slc17a6b – Vesicular glutamate transporter 2.1 in Danio rerio

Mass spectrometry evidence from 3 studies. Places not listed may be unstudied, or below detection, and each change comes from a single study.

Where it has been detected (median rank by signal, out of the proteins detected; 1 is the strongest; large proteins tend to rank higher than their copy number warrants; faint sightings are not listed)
  brain — rank 250 of 800 (1 study)
  tectum and habenula — rank 460 of 720 (1 study)
  larva — rank 2900 of 6000 (1 study)